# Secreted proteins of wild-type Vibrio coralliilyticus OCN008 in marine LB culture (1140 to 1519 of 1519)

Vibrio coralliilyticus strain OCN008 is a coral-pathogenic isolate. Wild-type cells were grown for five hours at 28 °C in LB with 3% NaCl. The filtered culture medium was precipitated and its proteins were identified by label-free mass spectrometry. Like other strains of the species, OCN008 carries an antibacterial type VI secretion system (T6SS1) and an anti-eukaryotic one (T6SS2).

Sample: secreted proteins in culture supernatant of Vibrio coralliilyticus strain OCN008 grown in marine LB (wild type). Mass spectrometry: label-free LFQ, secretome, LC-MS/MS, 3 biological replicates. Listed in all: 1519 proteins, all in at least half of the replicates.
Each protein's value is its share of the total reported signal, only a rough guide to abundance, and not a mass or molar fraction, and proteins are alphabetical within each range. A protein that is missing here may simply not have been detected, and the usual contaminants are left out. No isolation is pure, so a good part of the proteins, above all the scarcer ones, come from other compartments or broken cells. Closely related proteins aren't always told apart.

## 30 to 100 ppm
UPI0001B95293; UPI00039106A1; UPI0004CF132A; UPI0013F4736F; 30S ribosomal protein S12 (WP_004399892.1); small ribosomal subunit biogenesis GTPase RsgA (WP_006957099.1); bifunctional GTP diphosphokinase/guanosine-3,5-bis pyrophosphate 3-pyrophosphohydrolase (WP_006957185.1); ADP compounds hydrolase NudE (WP_006957191.1); thiosulfate sulfurtransferase GlpE (WP_006957303.1); diaminopimelate epimerase (WP_006957331.1); serine hydrolase (WP_006957353.1); flagellar basal body rod protein FlgC (WP_006957418.1); F0F1 ATP synthase subunit epsilon (WP_006957442.1); N-acetylmuramic acid 6-phosphate etherase (WP_006957700.1); DUF2799 domain-containing protein (WP_006957703.1); FKBP-type peptidyl-prolyl cis-trans isomerase (WP_006957709.1); transcriptional regulator NrdR (WP_006957923.1); DJ-1/PfpI family protein (WP_006957962.1); DNA topoisomerase IV subunit B (WP_006958031.1); 30S ribosome-binding factor RbfA (WP_006958047.1); hypoxanthine phosphoribosyltransferase (WP_006958121.1); replicative DNA helicase (WP_006958349.1); fatty acid metabolism transcriptional regulator FadR (WP_006959086.1); ABC transporter substrate-binding protein (WP_006959371.1); sigma-54 dependent transcriptional regulator (WP_006959521.1); XRE family transcriptional regulator (WP_006961443.1); succinylglutamate desuccinylase/aspartoacylase family protein (WP_006961545.1); SDR family oxidoreductase (WP_006961590.1).
hydroxyisourate hydrolase (WP_006961857.1); secretion protein EspA (WP_006962244.1); riboflavin synthase (WP_006962348.1); 3D-(3,5/4)-trihydroxycyclohexane-1,2-dione acylhydrolase (decyclizing) (WP_006962649.1); YebC/PmpR family DNA-binding transcriptional regulator (WP_006962771.1); high frequency lysogenization protein HflD (WP_006962785.1); chromosome partition protein MukF (WP_006962904.1); RNA polymerase factor sigma-54 (WP_006963170.1); type II 3-dehydroquinate dehydratase (WP_006963271.1); YecH family protein (WP_019274060.1); outer membrane protein assembly factor BamB (WP_019274162.1); exopolysaccharide export protein VpsN (WP_019274221.1); GFA family protein (WP_019274342.1); NAD-dependent succinate-semialdehyde dehydrogenase (WP_019274719.1); 5-carboxymethyl-2-hydroxymuconate Delta-isomerase (WP_019274878.1); transcriptional regulator (WP_019275011.1); YjjI family glycine radical enzyme (WP_019275131.1); GGDEF domain-containing protein (WP_019275155.1); DUF2913 family protein (WP_019275439.1); transcriptional activator NhaR (WP_019275515.1); sigma-54 dependent transcriptional regulator (WP_019275536.1); DUF3622 domain-containing protein (WP_019275555.1); DUF3549 family protein (WP_019276549.1); NAD-dependent epimerase (WP_019276578.1); YjbF family lipoprotein (WP_019276833.1); Lrp/AsnC ligand binding domain-containing protein (WP_019276970.1); YqgE/AlgH family protein (WP_019277262.1); 16S rRNA (adenine(1518)-N(6)/adenine(1519)-N(6))-dimethyltransferase RsmA (WP_019277499.1).
GDP-mannose 4,6-dehydratase (WP_019277556.1); bifunctional demethylmenaquinone methyltransferase/2-methoxy-6-polyprenyl-1,4-benzoquinol methylase UbiE (WP_019277638.1); tRNA (adenosine(37)-N6)-threonylcarbamoyltransferase complex dimerization subunit type 1 TsaB (WP_019277907.1); outer membrane beta-barrel protein (WP_019278047.1); septum site-determining protein MinC (WP_021454938.1); alkaline phosphatase (WP_021454946.1); YchJ family protein (WP_021454952.1); trimethylamine-N-oxide reductase TorA (WP_021454981.1); phenylalanine 4-monooxygenase (WP_021455040.1); chemotaxis protein (WP_021455082.1); DUF3763 domain-containing protein (WP_021455087.1); phosphotransferase (WP_021455148.1); putative pyridoxal-dependent aspartate 1-decarboxylase (WP_021455165.1); two-component system response regulator (WP_021455188.1); ABC transporter ATP-binding protein (WP_021455206.1); Imm49 family immunity protein (WP_021455215.1); hypothetical protein (WP_021455217.1); DUF294 nucleotidyltransferase-like domain-containing protein (WP_021455226.1); hypothetical protein (WP_021455235.1); MBL fold metallo-hydrolase (WP_021455242.1); hypothetical protein (WP_021455294.1); ribonuclease D (WP_021455307.1); nucleoside triphosphate pyrophosphatase (WP_021455309.1); PLP-dependent cysteine synthase family protein (WP_021455341.1); class A beta-lactamase (WP_021455343.1); YbaY family lipoprotein (WP_021455345.1); AHH domain-containing protein (WP_021455352.1); DUF5011 domain-containing protein (WP_021455380.1).
sugar ABC transporter ATPase (WP_021455386.1); hemin ABC transporter substrate-binding protein (WP_021455396.1); PaaI family thioesterase (WP_021455544.1); PhzF family phenazine biosynthesis protein (WP_021455646.1); AMP-binding protein (WP_021455726.1); transcriptional regulator EbgR (WP_021455754.1); UDP-glucose--hexose-1-phosphate uridylyltransferase (WP_021455756.1); fructose-specific PTS transporter subunit EIIC (WP_021455763.1); SDR family oxidoreductase (WP_021455861.1); glycosyl transferase family protein (WP_021455881.1); TonB-dependent siderophore receptor (WP_021455941.1); aminoimidazole riboside kinase (WP_021456034.1); CoA-acylating methylmalonate-semialdehyde dehydrogenase (WP_021456048.1); 5-deoxy-glucuronate isomerase (WP_021456060.1); peptide-methionine (S)-S-oxide reductase MsrA (WP_021456080.1); glycerophosphodiester phosphodiesterase family protein (WP_021456112.1); hypothetical protein (WP_021456143.1); type 1 glutamine amidotransferase domain-containing protein (WP_021456216.1); nitroreductase family protein (WP_021456223.1); hypothetical protein (WP_021456294.1); NAD(P)-dependent oxidoreductase (WP_021456325.1); homoserine kinase (WP_021456351.1); beta-N-acetylhexosaminidase (WP_021456374.1); UDP-3-O-(3-hydroxymyristoyl)glucosamine N-acyltransferase (WP_021456395.1); ASCH domain-containing protein (WP_021456411.1); GNAT family N-acetyltransferase (WP_021456437.1); 23S rRNA pseudouridine(2604) synthase RluF (WP_021456472.1); hypothetical protein (WP_021456524.1).
NIPSNAP family protein (WP_021456597.1); FAD-dependent monooxygenase (WP_021456631.1); siderophore-interacting protein (WP_021456721.1); cytochrome b562 (WP_021456742.1); histidinol dehydrogenase (WP_021456769.1); response regulator transcription factor (WP_021456799.1); 4-(cytidine 5-diphospho)-2-C-methyl-D-erythritol kinase (WP_021456862.1); M48 family metallopeptidase (WP_021456873.1); ribonuclease T (WP_021456876.1); valine--pyruvate transaminase (WP_021456898.1); OmpA family protein (WP_021457044.1); flagellar basal body P-ring protein FlgI (WP_021457054.1); flagellar assembly peptidoglycan hydrolase FlgJ (WP_021457055.1); UDP-glucose 4-epimerase GalE (WP_021457139.1); VOC family protein (WP_021457203.1); YceI family protein (WP_021457219.1); RNA-directed DNA polymerase (WP_021457254.1); YbaK/EbsC family protein (WP_021457262.1); NUDIX domain-containing protein (WP_021457277.1); DUF1311 domain-containing protein (WP_021457279.1); elongation factor P--(R)-beta-lysine ligase (WP_021457303.1); hypothetical protein (WP_021457323.1); NAD(P)H-dependent glycerol-3-phosphate dehydrogenase (WP_021457396.1); D-2-hydroxyacid dehydrogenase (WP_021457399.1); type I restriction endonuclease subunit R (WP_021457411.1); sugar O-acetyltransferase (WP_021457431.1); S-formylglutathione hydrolase (WP_021457447.1); formate-dependent phosphoribosylglycinamide formyltransferase (WP_021457475.1).
flavin reductase family protein (WP_021457482.1); TetR/AcrR family transcriptional regulator (WP_021457542.1); type VI secretion system baseplate subunit TssF (WP_021457560.1); ATP-dependent zinc protease (WP_021457583.1); tRNA 5-hydroxyuridine modification protein YegQ (WP_021457629.1); copper homeostasis protein CutC (WP_021457635.1); septal ring lytic transglycosylase RlpA family protein (WP_021457644.1); VOC family protein (WP_021457674.1); multicopper oxidase family protein (WP_021457722.1); MarR family transcriptional regulator (WP_021457772.1); archaetidylserine decarboxylase (WP_021457816.1); UDP-N-acetylmuramate dehydrogenase (WP_021457882.1); 5-carboxymethyl-2-hydroxymuconate isomerase (WP_021458012.1); bifunctional 2-polyprenyl-6-hydroxyphenol methylase/3-demethylubiquinol 3-O-methyltransferase UbiG (WP_021458048.1); tRNA (uridine(54)-C5)-methyltransferase TrmA (WP_021458054.1); lysozyme inhibitor LprI family protein (WP_021458089.1); DUF695 domain-containing protein (WP_021458107.1); cyclin-dependent kinase inhibitor 3 family protein (WP_021458149.1); GTP cyclohydrolase I FolE (WP_021458163.1); DEAD/DEAH box helicase (WP_021458169.1); 2-methylaconitate cis-trans isomerase PrpF (WP_021458181.1); molybdopterin synthase sulfur carrier subunit (WP_021458190.1); cyclic pyranopterin monophosphate synthase MoaC (WP_021458191.1); glycosyl hydrolase family 18 protein (WP_021458227.1); cell division protein ZapD (WP_021458283.1); single-stranded-DNA-specific exonuclease RecJ (WP_021458294.1); TetR/AcrR family transcriptional regulator (WP_021458418.1); MetQ/NlpA family lipoprotein (WP_021458575.1).
nucleoside triphosphate pyrophosphohydrolase (WP_021458604.1); type I DNA topoisomerase (WP_021458648.1); pyruvate formate lyase 1-activating protein (WP_029236135.1); zinc uptake transcriptional repressor Zur (WP_029236218.1); Maf family protein (WP_031342605.1); hypothetical protein (WP_031342614.1); hypothetical protein (WP_031342974.1); 4-phosphoerythronate dehydrogenase (WP_031342993.1); anaerobic glycerol-3-phosphate dehydrogenase subunit A (WP_031343080.1); DEAD/DEAH box helicase (WP_031343167.1); L,D-transpeptidase family protein (WP_031343168.1); AraC family transcriptional regulator (WP_064486886.1); nitroreductase family protein (WP_065740850.1); NAD(P)H:quinone oxidoreductase (WP_082314267.1); hydroxylamine reductase (WP_152472566.1); bifunctional [glutamate--ammonia ligase]-adenylyl-L-tyrosine phosphorylase/[glutamate--ammonia-ligase] adenylyltransferase (WP_165579433.1); immunity 49 family protein (WP_165579449.1); bifunctional phosphopantothenoylcysteine decarboxylase/phosphopantothenate--cysteine ligase CoaBC (WP_165579457.1); tRNA uridine-5-carboxymethylaminomethyl(34) synthesis GTPase MnmE (WP_165579469.1); fatty acid oxidation complex subunit alpha FadB (WP_165579472.1); SPOR domain-containing protein (WP_165579480.1); guanosine-5-triphosphate,3-diphosphate diphosphatase (WP_165579483.1); N,N-diacetylchitobiose phosphorylase (WP_165579509.1); peptide chain release factor 3 (WP_165579515.1); bifunctional diaminohydroxyphosphoribosylaminopyrimidine deaminase/5-amino-6-(5-phosphoribosylamino)uracil reductase RibD (WP_165579531.1); DUF1415 domain-containing protein (WP_165579646.1); insulinase family protein (WP_165579672.1); DUF1343 domain-containing protein (WP_165579692.1).
FimV/HubP family polar landmark protein (WP_165579707.1); restriction endonuclease subunit S (WP_165579749.1); DUF4150 domain-containing protein (WP_165579825.1); Cof-type HAD-IIB family hydrolase (WP_165579835.1); hypothetical protein (WP_165579844.1); DUF2169 domain-containing protein (WP_165579906.1); Re/Si-specific NAD(P)(+) transhydrogenase subunit alpha (WP_165579924.1); triacylglycerol lipase (WP_171340850.1).

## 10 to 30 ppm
UPI0001B950A9; UPI000390B06F; UPI000390E798; UPI000400E4DE; UPI0013F49621; 50S ribosomal protein L16 (WP_004410459.1); 30S ribosomal protein S8 (WP_004745890.1); 50S ribosomal protein L13 (WP_006877363.1); RNA chaperone Hfq (WP_006957051.1); flagellar basal body-associated protein FliL (WP_006957301.1); porin (WP_006957376.1); RNA polymerase sigma factor RpoE (WP_006957798.1); L-aspartate oxidase (WP_006957799.1); Na(+)-translocating NADH-quinone reductase subunit C (WP_006957946.1); imelysin family protein (WP_006958864.1); murein tripeptide/oligopeptide ABC transporter ATP binding protein OppF (WP_006959108.1); ABC transporter ATP-binding protein (WP_006959110.1); TetR-like C-terminal domain-containing protein (WP_006959230.1); PTS glucose transporter subunit IIBC (WP_006959276.1); DNA polymerase III subunit delta (WP_006959280.1); protein phosphatase CheZ (WP_006959441.1); flagellin (WP_006959528.1); methylated-DNA--[protein]-cysteine S-methyltransferase (WP_006960095.1); hypothetical protein (WP_006960134.1); DUF3103 domain-containing protein (WP_006960238.1); hypothetical protein (WP_006960594.1); TRAP transporter substrate-binding protein DctP (WP_006960901.1); type VI secretion system baseplate subunit TssF (WP_006961141.1).
transporter substrate-binding domain-containing protein (WP_006961345.1); GntR family transcriptional regulator (WP_006961840.1); type VI secretion system lipoprotein TssJ (WP_006962078.1); 5-deoxy-glucuronate isomerase (WP_006962643.1); TIGR01621 family pseudouridine synthase (WP_006962748.1); hypothetical protein (WP_006962802.1); DUF416 family protein (WP_006963287.1); PadR family transcriptional regulator (WP_006963298.1); chorismate lyase (WP_019274065.1); phage major capsid protein, P2 family (WP_019274348.1); phage tail tube protein (WP_019274354.1); 16S rRNA (cytidine(1402)-2-O)-methyltransferase (WP_019274492.1); 3,4-dihydroxy-2-butanone-4-phosphate synthase (WP_019274638.1); lipoprotein NlpI (WP_019275503.1); L-serine ammonia-lyase (WP_019276100.1); 6-carboxytetrahydropterin synthase (WP_019276296.1); pyrroline-5-carboxylate reductase (WP_019277259.1); two-component system response regulator TorR (WP_019277756.1); adenine phosphoribosyltransferase (WP_019277864.1); tetratricopeptide repeat protein (WP_019278061.1); protein adenylyltransferase SelO family protein (WP_021454982.1); potassium channel family protein (WP_021454999.1); hypothetical protein (WP_021455002.1); DUF294 nucleotidyltransferase-like domain-containing protein (WP_021455094.1); formyltetrahydrofolate deformylase (WP_021455100.1); hypothetical protein (WP_021455108.1); amidohydrolase (WP_021455270.1); dTMP kinase (WP_021455316.1).
2-succinyl-5-enolpyruvyl-6-hydroxy-3-cyclohexene-1-carboxylic-acid synthase (WP_021455333.1); HAD-IA family hydrolase (WP_021455493.1); inosine/guanosine kinase (WP_021455495.1); histidinol-phosphate transaminase (WP_021455528.1); amino acid adenylation domain-containing protein (WP_021455611.1); phage repressor protein CI (WP_021455700.1); 1-acyl-sn-glycerol-3-phosphate acyltransferase (WP_021455718.1); response regulator (WP_021455769.1); ATP-dependent RNA helicase SrmB (WP_021455783.1); HopJ type III effector protein (WP_021455870.1); hypothetical protein (WP_021455872.1); type B chloramphenicol O-acetyltransferase (WP_021456006.1); LacI family DNA-binding transcriptional regulator (WP_021456026.1); D-lactate dehydrogenase (WP_021456040.1); pilus (MSHA type) biogenesis protein MshL (WP_021456097.1); HAD-IIB family hydrolase (WP_021456115.1); hypothetical protein (WP_021456149.1); ParB/RepB/Spo0J family partition protein (WP_021456164.1); phosphatidylinositol-specific phospholipase C/glycerophosphodiester phosphodiesterase family protein (WP_021456167.1); DsbA family oxidoreductase (WP_021456196.1); hypothetical protein (WP_021456219.1); Lon protease family protein (WP_021456341.1); GFA family protein (WP_021456343.1); MarR family transcriptional regulator (WP_021456359.1); DNA polymerase III subunit alpha (WP_021456391.1); lipid-A-disaccharide synthase (WP_021456393.1); nuclear transport factor 2 family protein (WP_021456434.1); 1-deoxy-D-xylulose-5-phosphate synthase (WP_021456492.1).
sigma-54-dependent Fis family transcriptional regulator (WP_021456527.1); class I SAM-dependent methyltransferase (WP_021456609.1); TerB family tellurite resistance protein (WP_021456630.1); cytochrome-c peroxidase (WP_021456634.1); DeoR/GlpR family DNA-binding transcription regulator (WP_021456706.1); phage shock protein PspA (WP_021456780.1); sulfurtransferase TusA (WP_021456902.1); SPFH domain-containing protein (WP_021456962.1); glycoside hydrolase family 3 protein (WP_021456970.1); carbohydrate porin (WP_021456972.1); transporter substrate-binding domain-containing protein (WP_021456975.1); NADP-dependent oxidoreductase (WP_021457010.1); DUF411 domain-containing protein (WP_021457039.1); hypothetical protein (WP_021457098.1); response regulator (WP_021457113.1); trans-2-enoyl-CoA reductase family protein (WP_021457145.1); sigma-54 dependent transcriptional regulator (WP_021457149.1); GNAT family N-acetyltransferase (WP_021457278.1); YjbH domain-containing protein (WP_021457304.1); uracil-DNA glycosylase family protein (WP_021457398.1); Zn(2+)-responsive transcriptional regulator (WP_021457406.1); LacI family DNA-binding transcriptional regulator (WP_021457422.1); hypothetical protein (WP_021457434.1); isochorismatase family cysteine hydrolase (WP_021457544.1); FAD-dependent oxidoreductase (WP_021457590.1); response regulator (WP_021457657.1); hypothetical protein (WP_021457714.1); GNAT family N-acetyltransferase (WP_021457765.1).
RNA methyltransferase (WP_021457766.1); chemotaxis protein CheW (WP_021457799.1); hypothetical protein (WP_021457870.1); UDP-N-acetylmuramoyl-L-alanine--D-glutamate ligase (WP_021457961.1); DUF3630 family protein (WP_021458066.1); SlyX family protein (WP_021458239.1); spermidine/putrescine ABC transporter substrate-binding protein (WP_021458317.1); type II secretion system secretin GspD (WP_021458388.1); A/G-specific adenine glycosylase (WP_021458444.1); phosphoadenylyl-sulfate reductase (WP_021458507.1); flagellar basal body-associated protein FliL (WP_021458656.1); carbon-nitrogen hydrolase family protein (WP_021458697.1); phospholipase D-like domain-containing protein (WP_021458704.1); toxic anion resistance protein (WP_021458705.1); ABC-F family ATPase (WP_029236148.1); Holliday junction resolvase RuvX (WP_029236265.1); HD-GYP domain-containing protein (WP_029236357.1); NAD(P)H-binding protein (WP_031342143.1); alpha-amylase family protein (WP_031342823.1); 6-phospho-beta-glucosidase (WP_031343004.1); type IVB secretion system protein IcmH/DotU (WP_031343073.1); glycogen debranching protein GlgX (WP_031343335.1); DNA primase (WP_038509611.1); replicative DNA helicase (WP_042987629.1); WP_043007091.1; GTP cyclohydrolase II (WP_045986962.1); DUF1566 domain-containing protein (WP_085058136.1); cystatin domain-containing protein (WP_095570868.1).
TolC family outer membrane protein (WP_095663985.1); 50S ribosomal protein L3 N(5)-glutamine methyltransferase (WP_095664701.1); hypothetical protein (WP_141650570.1); hypothetical protein (WP_141650596.1); galactokinase (WP_165579425.1); 23S rRNA (uracil(1939)-C(5))-methyltransferase RlmD (WP_165579434.1); DNA repair ATPase (WP_165579437.1); DNA helicase Rep (WP_165579477.1); cell division protein FtsA (WP_165579525.1); DNA repair protein RadA (WP_165579527.1); phosphoribosylaminoimidazolesuccinocarboxamide synthase (WP_165579610.1); peptidoglycan DD-metalloendopeptidase family protein (WP_165579622.1); gamma-glutamyl-gamma-aminobutyrate hydrolase family protein (WP_165579628.1); transcriptional regulator TyrR (WP_165579667.1); porin family protein (WP_165579669.1); transcription-repair coupling factor (WP_165579685.1); pyridoxal phosphate-dependent aminotransferase (WP_165579695.1); bifunctional tRNA (5-methylaminomethyl-2-thiouridine)(34)-methyltransferase MnmD/FAD-dependent 5-carboxymethylaminomethyl-2-thiouridine(34) oxidoreductase MnmC (WP_165579729.1); hydroxymethylglutaryl-CoA lyase (WP_165579736.1); ATP-binding protein (WP_165579745.1); haloacid dehalogenase type II (WP_165579813.1); transporter substrate-binding domain-containing protein (WP_165579822.1); alkaline phosphatase family protein (WP_165579831.1); aminotransferase class I/II-fold pyridoxal phosphate-dependent enzyme (WP_165579862.1); type VI secretion system membrane subunit TssM (WP_165579909.1); Gfo/Idh/MocA family oxidoreductase (WP_165579932.1); outer membrane beta-barrel protein (WP_165579933.1); TMAO reductase system periplasmic protein TorT (WP_171817257.1).
replication initiation protein (WP_172845700.1); hypothetical protein (WP_242704128.1); hypothetical protein (WP_242704134.1); glycoside hydrolase family 3 protein (WP_242704135.1); alpha/beta fold hydrolase (WP_242704153.1).

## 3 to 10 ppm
sporulation protein (WP_021456912.1); dephospho-CoA kinase (WP_021458284.1); fatty acid cis/trans isomerase (WP_031342761.1).